Title: GDB1 – Glycogen debranching enzyme, Saccharomyces cerevisiae

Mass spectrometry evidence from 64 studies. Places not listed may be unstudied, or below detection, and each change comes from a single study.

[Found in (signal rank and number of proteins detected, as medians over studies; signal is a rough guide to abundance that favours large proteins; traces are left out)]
• meiotic cells — no. 240 of 2600 (1 study)
• colonies — no. 580 of 2500 (1 study)
• cultured cells — no. 980 of 3200 (52 studies, middle half 660 to 1700)

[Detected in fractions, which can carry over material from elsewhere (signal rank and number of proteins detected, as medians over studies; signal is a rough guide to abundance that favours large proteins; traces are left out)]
• cultured cells, insoluble fraction — no. 440 of 3200 (1 study)
• cultured cells, chromatin — no. 1200 of 4600 (1 study)

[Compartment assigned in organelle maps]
• cytosol — yeast cells

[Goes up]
• wild-type Saccharomyces cerevisiae cells grown in SCD medium; tunicamycin (4 h) vs untreated: quantified only in WT tunicamycin 4 h (n=4)
• wild-type Saccharomyces cerevisiae cells grown in SCD medium; tunicamycin (4 h) vs untreated, in rpn4 deletion cells: 26× (n=4)
• soluble fraction of Saccharomyces cerevisiae cultures; 37 °C for 30 min vs 25 °C: 5.5× (n=6)
• soluble fraction of Saccharomyces cerevisiae cultures; 42 °C for 30 min vs 25 °C: 2.2× (n=6)
• soluble fraction of Saccharomyces cerevisiae cultures; 37 °C for 30 min then recovery at 25 °C vs 25 °C: 9.9× (n=3)
• Saccharomyces cerevisiae cells in culture, treated with bortezomib; heat stress 37 °C for 30 min vs 25 °C, both with bortezomib: 4.9× (n=3)
• Saccharomyces cerevisiae anchor-away strain cells; Hsf1 depletion with Msn2/Msn4 deletion vs control strain, at 42 °C for 30 min: 4.6× (n=3)
• diploid SK1 budding yeast cells; 10 h vs 0 h in sporulation medium: 1.6× (n=3)
• formaldehyde cross-linked total lysate (low-speed clarified) of Saccharomyces cerevisiae cells expressing Myc-tagged Tpk3; heat stress (39 C) vs unstressed: 2.5× (n=3)
• high-speed sedimentation fractions of cross-linked lysate of Saccharomyces cerevisiae cells expressing Myc-tagged Tpk3; heat stress (39 C) vs unstressed, supernatant fraction: 3× (n=3)
• Saccharomyces cerevisiae BY4741 cells; 2 h glycerol at 37°C vs glucose, wild type: 6.1× (n=4)
• Saccharomyces cerevisiae cells; ethanol vs glucose as carbon source, wild type: 150× (n=4)
• haploid Saccharomyces cerevisiae cells grown in SCD medium; prior heat shock vs no heat shock, 1 h glucose starvation: 2.7× (n=4)
• haploid Saccharomyces cerevisiae cells grown in SCD medium; prior heat shock vs no heat shock, 20 h glucose starvation: 2.5× (n=4)
• haploid Saccharomyces cerevisiae cells grown in SCD medium; prior heat shock vs no heat shock, 1 h glucose starvation with antimycin A: 1.8× (n=4)

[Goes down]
• Saccharomyces cerevisiae P1 strain colonies grown 4 days on GMA medium; psr1 psr2 double deletion vs wild type: 1.7× (n=3)
• Saccharomyces cerevisiae anchor-away strain cells; 42 °C for 30 min vs 25 °C, control strain: 5.1× (n=3)
• Saccharomyces cerevisiae anchor-away strain cells; Hsf1 depletion with Msn2/Msn4 deletion vs control strain, at 37 °C for 30 min: 2× (n=3)
• Saccharomyces cerevisiae cells; 2 h recovery vs YPE growth, wild type: 2× (n=3)
• Saccharomyces cerevisiae BY4741 rrp6 deletion cells vs Saccharomyces cerevisiae BY4741 wild-type cells; rrp6 deletion vs wild type, both naive: 1.8× (n=4)
• Saccharomyces cerevisiae W303-derived yeast cells; atg13 deletion vs wild type, both under nitrogen starvation: 2.1× (n=3)
• Saccharomyces cerevisiae W303-derived yeast cells; atg13 pho81 double deletion vs wild type, both under nitrogen starvation: 2.2× (n=3)

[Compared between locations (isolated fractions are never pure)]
• Saccharomyces cerevisiae cells expressing Elo3 bait grown in SCD complete medium; Elo3-isolated ER membranes vs whole cell lysate: 2× lower (n=3)
• Saccharomyces cerevisiae cells expressing Rtn1 bait grown in SCD complete medium; Rtn1-isolated ER membranes vs whole cell lysate: 2.1× lower (n=3)

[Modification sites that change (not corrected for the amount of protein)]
• S647 phosphorylation (Q06625): Saccharomyces cerevisiae cells grown in synthetic dextrose complete medium; rapamycin for 1 h vs untreated, in npr1 deletion cells: 1.7× higher (n=3)
• T1265 phosphorylation (Q06625): Saccharomyces cerevisiae cells grown in synthetic dextrose complete medium; rapamycin for 1 h vs untreated, in npr1 deletion cells: 2× higher (n=3)